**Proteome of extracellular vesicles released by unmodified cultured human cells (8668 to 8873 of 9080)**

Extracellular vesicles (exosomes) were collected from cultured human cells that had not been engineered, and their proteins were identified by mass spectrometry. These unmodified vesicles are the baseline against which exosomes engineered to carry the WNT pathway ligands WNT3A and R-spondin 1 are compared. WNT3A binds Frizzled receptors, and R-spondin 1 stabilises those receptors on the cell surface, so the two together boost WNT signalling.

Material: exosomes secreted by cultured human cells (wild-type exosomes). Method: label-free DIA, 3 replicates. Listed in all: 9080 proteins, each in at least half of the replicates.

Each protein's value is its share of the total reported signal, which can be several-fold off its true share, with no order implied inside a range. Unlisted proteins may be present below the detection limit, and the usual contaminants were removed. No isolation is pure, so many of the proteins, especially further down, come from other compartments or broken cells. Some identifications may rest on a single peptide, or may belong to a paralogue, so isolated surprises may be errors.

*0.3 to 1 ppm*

| Gene | Accession | Protein | Annotated in |
| --- | --- | --- | --- |
| ACOT11 | Q8WXI4 | Acyl-coenzyme A thioesterase 11 | mitochondrion and cytoplasm |
| ACOT9 | Q9Y305 | Acyl-coenzyme A thioesterase 9, mitochondrial | mitochondrion |
| ADAMTS18 | Q8TE60 | A disintegrin and metalloproteinase with thrombospondin motifs 18 | secreted and extracellular space |
| ADARB1 | P78563 | Double-stranded RNA-specific editase 1 | nucleus and nucleolus |
| ADCY5 | O95622 | Adenylate cyclase type 5 | cell membrane and cell projection |
| AGO4 | Q9HCK5 | Protein argonaute-4 | cytoplasm and p-body |
| AHNAK2 | Q8IVF2 | Protein AHNAK2 | nucleus |
| AHR | P35869 | Aryl hydrocarbon receptor | cytoplasm and nucleus |
| ALKAL1 | Q6UXT8 | ALK and LTK ligand 1 | secreted and cell membrane |
| ANKRD36B | Q8N2N9 | Ankyrin repeat domain-containing protein 36B |  |
| ARG2 | P78540 | Arginase-2, mitochondrial | mitochondrion |
| ARHGAP19 | Q14CB8 | Rho GTPase-activating protein 19 | nucleus |
| ATP6V1E2 | Q96A05 | V-type proton ATPase subunit E 2 |  |
| B3GAT2 | Q9NPZ5 | Galactosylgalactosylxylosylprotein 3-beta-glucuronosyltransferase 2 | Golgi |
| BRSK1 | Q8TDC3 | Serine/threonine-protein kinase BRSK1 | cytoplasm and nucleus |
| BTN3A3 | O00478 | Butyrophilin subfamily 3 member A3 | cell membrane |
| C14orf119 | Q9NWQ9 | Uncharacterized protein C14orf119 | mitochondrion |
| C18orf21 | Q32NC0 | UPF0711 protein C18orf21 |  |
| C19orf53 | Q9UNZ5 | Leydig cell tumor 10 kDa protein homolog |  |
| C1orf174 | Q8IYL3 | UPF0688 protein C1orf174 | nucleus |
| C1orf21 | Q9H246 | Uncharacterized protein C1orf21 |  |
| CACTIN | Q8WUQ7 | Splicing factor Cactin | nucleus and cytoplasm |
| CADM2 | Q8N3J6 | Cell adhesion molecule 2 | cell membrane and synapse |
| CCDC142 | Q17RM4 | Coiled-coil domain-containing protein 142 |  |
| CCDC18 | Q5T9S5 | Coiled-coil domain-containing protein 18 | cytoplasm and cytoskeleton |
| CCDC9 | Q9Y3X0 | Coiled-coil domain-containing protein 9 |  |
| CCNF | P41002 | Cyclin-F | nucleus and cytoplasm |
| CDCA2 | Q69YH5 | Cell division cycle-associated protein 2 | nucleus |
| CDH10 | Q9Y6N8 | Cadherin-10 | cell membrane |
| CEBPB | P17676 | CCAAT/enhancer-binding protein beta | nucleus and cytoplasm |
| CHRM3 | P20309 | Muscarinic acetylcholine receptor M3 | cell membrane and postsynaptic cell membrane |
| CKS1B | P61024 | Cyclin-dependent kinases regulatory subunit 1 |  |
| CMC2 | Q9NRP2 | COX assembly mitochondrial protein 2 homolog | mitochondrion |
| CNN1 | P51911 | Calponin-1 |  |
| CR2 | P20023 | Complement receptor type 2 | cell membrane |
| CREBZF | Q9NS37 | CREB/ATF bZIP transcription factor | nucleus |
| CRPPA | A4D126 | D-ribitol-5-phosphate cytidylyltransferase | cytoplasm and cytosol |
| CRYGD | P07320 | Gamma-crystallin D |  |
| CSMD3 | Q7Z407 | CUB and sushi domain-containing protein 3 | cell membrane |
| CTBS | Q01459 | Di-N-acetylchitobiase | lysosome |
| CYRIA | Q9H0Q0 | CYFIP-related Rac1 interactor A | membrane |
| DBF4 | Q9UBU7 | Protein DBF4 homolog A | nucleus |
| DHRS2 | Q13268 | Dehydrogenase/reductase SDR family member 2, mitochondrial | mitochondrion and nucleus |
| DMTF1 | Q9Y222 | Cyclin-D-binding Myb-like transcription factor 1 | nucleus |
| E2F3 | O00716 | Transcription factor E2F3 | nucleus |
| ECI2 | O75521 | Enoyl-CoA delta isomerase 2 | mitochondrion and peroxisome |
| EDEM2 | Q9BV94 | ER degradation-enhancing alpha-mannosidase-like protein 2 | endoplasmic reticulum |
| EFNA3 | P52797 | Ephrin-A3 | cell membrane |
| ELFN2 | Q5R3F8 | Protein phosphatase 1 regulatory subunit 29 | membrane |
| EML5 | Q05BV3 | Echinoderm microtubule-associated protein-like 5 | cytoplasm and cytoskeleton |
| ENTPD2 | Q9Y5L3 | Ectonucleoside triphosphate diphosphohydrolase 2 | cell membrane and endoplasmic reticulum |
| ERAP2 | Q6P179 | Endoplasmic reticulum aminopeptidase 2 | endoplasmic reticulum |
| ERMP1 | Q7Z2K6 | Endoplasmic reticulum metallopeptidase 1 | endoplasmic reticulum |
| EXD2 | Q9NVH0 | Exonuclease 3'-5' domain-containing protein 2 | mitochondrion and nucleus |
| EXOC3L2 | Q2M3D2 | Exocyst complex component 3-like protein 2 |  |
| FAM114A1 | Q8IWE2 | Protein NOXP20 | cytoplasm |
| FAM13A | O94988 | Protein FAM13A |  |
| FAM219B | Q5XKK7 | Protein FAM219B |  |
| FAM221A | A4D161 | Protein FAM221A |  |
| FAN1 | Q9Y2M0 | Fanconi-associated nuclease 1 | nucleus |
| FANCM | Q8IYD8 | Fanconi anemia group M protein | nucleus |
| FAR2 | Q96K12 | Fatty acyl-CoA reductase 2 | peroxisome |
| FGF20 | Q9NP95 | Fibroblast growth factor 20 | secreted |
| FOLR1 | P15328 | Folate receptor alpha | cell membrane and apical cell membrane |
| FRMD5 | Q7Z6J6 | FERM domain-containing protein 5 | membrane and cell junction |
| GABBR2 | O75899 | Gamma-aminobutyric acid type B receptor subunit 2 | cell membrane and postsynaptic cell membrane |
| GARNL3 | Q5VVW2 | GTPase-activating Rap/Ran-GAP domain-like protein 3 |  |
| GGT7 | Q9UJ14 | Glutathione hydrolase 7 | membrane |
| GNB3 | P16520 | Guanine nucleotide-binding protein G(I)/G(S)/G(T) subunit beta-3 |  |
| GPC5 | P78333 | Glypican-5 | cell membrane and secreted |
| GPR179 | Q6PRD1 | Probable G-protein coupled receptor 179 | cell membrane and postsynaptic cell membrane |
| GREM1/GREM2 | O60565 | Gremlin-1 | secreted |
| GRM8 | O00222 | Metabotropic glutamate receptor 8 | cell membrane |
| GTF2A1 | P52655 | Transcription initiation factor IIA subunit 1 | nucleus |
| GZF1 | Q9H116 | GDNF-inducible zinc finger protein 1 | cytoplasm and nucleus |
| HERPUD1 | Q15011 | Homocysteine-responsive endoplasmic reticulum-resident ubiquitin-like domain member 1 protein | endoplasmic reticulum |
| HEXIM2 | Q96MH2 | Protein HEXIM2 | nucleus |
| HINFP | Q9BQA5 | Histone H4 transcription factor | nucleus |
| HOMER3 | Q9NSC5 | Homer protein homolog 3 | cytoplasm and postsynaptic density |
| ID4 | P47928 | DNA-binding protein inhibitor ID-4 | nucleus |
| IFT20 | Q8IY31 | Intraflagellar transport protein 20 homolog | Golgi and cytoplasm |
| INO80 | Q9ULG1 | Chromatin-remodeling ATPase INO80 | cytoplasm and nucleus |
| ISG20 | Q96AZ6 | Interferon-stimulated gene 20 kDa protein | nucleus and nucleolus |
| ITPR3 | Q14573 | Inositol 1,4,5-trisphosphate-gated calcium channel ITPR3 | endoplasmic reticulum and cytoplasmic vesicle |
| KCNK1 | O00180 | Potassium channel subfamily K member 1 | cell membrane and recycling endosome |
| L2HGDH | Q9H9P8 | L-2-hydroxyglutarate dehydrogenase, mitochondrial | mitochondrion |
| LDOC1 | O95751 | Protein LDOC1 | nucleus |
| LEF1 | Q9UJU2 | Lymphoid enhancer-binding factor 1 | nucleus |
| LIPT2 | A6NK58 | Octanoyl-[acyl-carrier-protein]:protein N-octanoyltransferase LIPT2, mitochondrial | mitochondrion |
| LONRF3 | Q496Y0 | LON peptidase N-terminal domain and RING finger protein 3 |  |
| LUZP2 | Q86TE4 | Leucine zipper protein 2 | secreted |
| MCF2L | O15068 | Guanine nucleotide exchange factor DBS | cytoplasm and cell membrane |
| MEF2A | Q02078 | Myocyte-specific enhancer factor 2A | nucleus |
| MEX3B/MEX3D | Q6ZN04 | RNA-binding protein MEX3B | nucleus and cytoplasm |
| MFAP2 | P55001 | Microfibrillar-associated protein 2 | secreted and extracellular space |
| MFAP4 | P55083 | Microfibril-associated glycoprotein 4 | secreted and extracellular space |
| MRPL21 | Q7Z2W9 | Large ribosomal subunit protein bL21m | mitochondrion |
| MUTYH | Q9UIF7 | Adenine DNA glycosylase | nucleus and mitochondrion |
| MYBPC3 | Q14896 | Myosin-binding protein C, cardiac-type |  |
| MYOM2 | P54296 | Myomesin-2 | cytoplasm and myofibril |
| MYRF | Q9Y2G1 | Myelin regulatory factor | endoplasmic reticulum and nucleus |
| NAGA | P17050 | Alpha-N-acetylgalactosaminidase | lysosome |
| NEK8 | Q86SG6 | Serine/threonine-protein kinase Nek8 | cytoplasm and cytoskeleton |
| NEXN | Q0ZGT2 | Nexilin | cytoplasm and cytoskeleton |
| NGF | P01138 | Beta-nerve growth factor | secreted and endosome lumen |
| NKD1 | Q969G9 | Protein naked cuticle homolog 1 | cell membrane and cytoplasm |
| NOA1 | Q8NC60 | Nitric oxide-associated protein 1 | mitochondrion |
| NOD1 | Q9Y239 | Nucleotide-binding oligomerization domain-containing protein 1 | cell membrane and apical cell membrane |
| NPDC1 | Q9NQX5 | Neural proliferation differentiation and control protein 1 | membrane |
| NR2F1 | P10589 | COUP transcription factor 1 | nucleus |
| NRGN | Q92686 | Neurogranin |  |
| NSD3 | Q9BZ95 | Histone-lysine N-methyltransferase NSD3 | nucleus and chromosome |
| NTN3 | O00634 | Netrin-3 | secreted and extracellular space |
| ODF2L | Q9ULJ1 | Protein BCAP | cytoplasm and cytoskeleton |
| OLFM1 | Q99784 | Noelin | secreted and synapse |
| OTUD3 | Q5T2D3 | OTU domain-containing protein 3 | cytoplasm and nucleus |
| PADI2 | Q9Y2J8 | Protein-arginine deiminase type-2 | cytoplasm |
| PBXIP1 | Q96AQ6 | Pre-B-cell leukemia transcription factor-interacting protein 1 | cytoplasm and cytoskeleton |
| PCDH17 | O14917 | Protocadherin-17 | cell membrane |
| PCDHB5 | Q9Y5E4 | Protocadherin beta-5 | cell membrane |
| PCDHGC3 | Q9UN70 | Protocadherin gamma-C3 | cell membrane |
| PCNP | Q8WW12 | PEST proteolytic signal-containing nuclear protein | nucleus |
| PCSK2 | P16519 | Neuroendocrine convertase 2 | cytoplasmic vesicle and secretory vesicle |
| PINX1 | Q96BK5 | PIN2/TERF1-interacting telomerase inhibitor 1 | nucleus and nucleolus |
| PPP1R11 | O60927 | E3 ubiquitin-protein ligase PPP1R11 |  |
| PRPS1L1 | P21108 | Ribose-phosphate pyrophosphokinase 3 |  |
| PRR12 | Q9ULL5 | Proline-rich protein 12 | nucleus and postsynaptic density |
| PTMA | P06454 | Prothymosin alpha | nucleus |
| PTPN6 | P29350 | Tyrosine-protein phosphatase non-receptor type 6 | cytoplasm and nucleus |
| PTPRE | P23469 | Receptor-type tyrosine-protein phosphatase epsilon | cell membrane and cytoplasm |
| RELL1 | Q8IUW5 | RELT-like protein 1 | cell membrane |
| RET | P07949 | Proto-oncogene tyrosine-protein kinase receptor Ret | cell membrane and endosome membrane |
| RGMB | Q6NW40 | Repulsive guidance molecule B | cell membrane and membrane raft |
| RHPN2 | Q8IUC4 | Rhophilin-2 | cytoplasm and perinuclear region |
| RITA1 | Q96K30 | RBPJ-interacting and tubulin-associated protein 1 | cytoplasm and nucleus |
| RNF115 | Q9Y4L5 | E3 ubiquitin-protein ligase RNF115 | cytoplasm and nucleus |
| RUSF1 | Q96GQ5 | RUS family member 1 | membrane |
| RWDD3 | Q9Y3V2 | RWD domain-containing protein 3 | nucleus and cytoplasm |
| RYBP | Q8N488 | RING1 and YY1-binding protein | nucleus and cytoplasm |
| SARAF | Q96BY9 | Store-operated calcium entry-associated regulatory factor | endoplasmic reticulum |
| SCN2B | O60939 | Sodium channel regulatory subunit beta-2 | cell membrane and cell projection |
| SELENOS | Q9BQE4 | Selenoprotein S | endoplasmic reticulum and cytoplasm |
| SEMA6D | Q8NFY4 | Semaphorin-6D | cell membrane and cytoplasm |
| SEPTIN4 | O43236 | Septin-4 | cytoplasm and cell projection |
| SH3BGRL2 | Q9UJC5 | SH3 domain-binding glutamic acid-rich-like protein 2 | nucleus |
| SLC10A7 | Q0GE19 | Sodium/bile acid cotransporter 7 | cell membrane and endoplasmic reticulum |
| SLC16A6 | O15403 | Monocarboxylate transporter 7 | basolateral cell membrane |
| SLC2A12 | Q8TD20 | Solute carrier family 2, facilitated glucose transporter member 12 | cell membrane and endomembrane system |
| SLC30A5 | Q8TAD4 | Proton-coupled zinc antiporter SLC30A5 | Golgi and cytoplasmic vesicle |
| SLC35F1 | Q5T1Q4 | Solute carrier family 35 member F1 | cytoplasmic vesicle and secretory vesicle |
| SLFN5 | Q08AF3 | Schlafen family member 5 |  |
| SMAD9 | O15198 | Mothers against decapentaplegic homolog 9 | cytoplasm and nucleus |
| SMPDL3A | Q92484 | Cyclic GMP-AMP phosphodiesterase SMPDL3A | secreted |
| SNAP91 | O60641 | Clathrin coat assembly protein AP180 | cell membrane and membrane |
| SNRNP48 | Q6IEG0 | U11/U12 small nuclear ribonucleoprotein 48 kDa protein | nucleus |
| SNX14 | Q9Y5W7 | Sorting nexin-14 | lysosome and late endosome membrane |
| SOCS2 | O14508 | Suppressor of cytokine signaling 2 | cytoplasm |
| SP3 | Q02447 | Transcription factor Sp3 | nucleus and pml body |
| SPAG7 | O75391 | Sperm-associated antigen 7 | nucleus |
| SPINDOC | Q9BUA3 | Spindlin interactor and repressor of chromatin-binding protein | nucleus and chromosome |
| SPIRE2 | Q8WWL2 | Protein spire homolog 2 | cytoplasm and cytoskeleton |
| SPRY1 | O43609 | Protein sprouty homolog 1 | cytoplasm and membrane |
| SRCIN1 | Q9C0H9 | SRC kinase signaling inhibitor 1 | cytoplasm and cytoskeleton |
| SRF | P11831 | Serum response factor | nucleus |
| STX17 | P56962 | Syntaxin-17 | endoplasmic reticulum and smooth endoplasmic reticulum membrane |
| SUMF1 | Q8NBK3 | Formylglycine-generating enzyme | endoplasmic reticulum |
| TBC1D8 | O95759 | TBC1 domain family member 8 |  |
| TCEAL8 | Q8IYN2 | Transcription elongation factor A protein-like 8 | nucleus |
| TESC | Q96BS2 | Calcineurin B homologous protein 3 | nucleus and cytoplasm |
| THAP4 | Q8WY91 | Peroxynitrite isomerase THAP4 | cytoplasm and nucleus |
| THNSL1 | Q8IYQ7 | Threonine synthase-like 1 |  |
| TIMM10B | Q9Y5J6 | Mitochondrial import inner membrane translocase subunit Tim10 B | mitochondrion |
| TM7SF2 | O76062 | Delta(14)-sterol reductase TM7SF2 | microsome membrane and endoplasmic reticulum |
| TMCO4 | Q5TGY1 | Transmembrane and coiled-coil domain-containing protein 4 | membrane |
| TMEM200A | Q86VY9 | Transmembrane protein 200A | membrane |
| TMEM231 | Q9H6L2 | Transmembrane protein 231 | cell projection and cilium membrane |
| TMEM259 | Q4ZIN3 | Membralin | endoplasmic reticulum |
| TNRC18 | O15417 | Trinucleotide repeat-containing gene 18 protein |  |
| TPM1 | P09493 | Tropomyosin alpha-1 chain | cytoplasm and cytoskeleton |
| TRAF1 | Q13077 | TNF receptor-associated factor 1 |  |
| TSPAN10 | Q9H1Z9 | Tetraspanin-10 | cell membrane |
| TTC14 | Q96N46 | Tetratricopeptide repeat protein 14 |  |
| TTC29 | Q8NA56 | Tetratricopeptide repeat protein 29 | cytoplasm and cytoskeleton |
| TUB | P50607 | Tubby protein homolog | cytoplasm and nucleus |
| TWSG1 | Q9GZX9 | Twisted gastrulation protein homolog 1 | secreted |
| TXNDC11 | Q6PKC3 | Thioredoxin domain-containing protein 11 | endoplasmic reticulum |
| TYMP | P19971 | Thymidine phosphorylase |  |
| UBE2V2 | Q15819 | Ubiquitin-conjugating enzyme E2 variant 2 |  |
| UBOX5 | O94941 | RING finger protein 37 | nucleus |
| ULK4 | Q96C45 | Serine/threonine-protein kinase ULK4 |  |
| UMAD1 | C9J7I0 | UBAP1-MVB12-associated (UMA)-domain containing protein 1 |  |
| UVSSA | Q2YD98 | UV-stimulated scaffold protein A | chromosome |
| WBP4 | O75554 | WW domain-binding protein 4 | nucleus |
| WNT2B | Q93097 | Protein Wnt-2b | secreted and extracellular space |
| YAE1 | Q9NRH1 | Protein YAE1 homolog | cytoplasm and nucleus |
| ZBTB1 | Q9Y2K1 | Zinc finger and BTB domain-containing protein 1 | nucleus and nucleoplasm |
| ZDHHC14 | Q8IZN3 | Palmitoyltransferase ZDHHC14 | endoplasmic reticulum and Golgi |
| ZNF385A | Q96PM9 | Zinc finger protein 385A | cytoplasm and nucleus |
| ZNF397 | Q8NF99 | Zinc finger protein 397 | nucleus and cytoplasm |
| ZNF407 | Q9C0G0 | Zinc finger protein 407 | nucleus |
| ZNF423 | Q2M1K9 | Zinc finger protein 423 | nucleus |
| ZNF519 | Q8TB69 | Zinc finger protein 519 | nucleus |
| ZNF678 | Q5SXM1 | Zinc finger protein 678 | nucleus |
| ZNF829 | Q3KNS6 | Zinc finger protein 829 | nucleus |
| ZNF850 | A8MQ14 | Zinc finger protein 850 | nucleus |
| ZSWIM9 | Q86XI8 | Uncharacterized protein ZSWIM9 |  |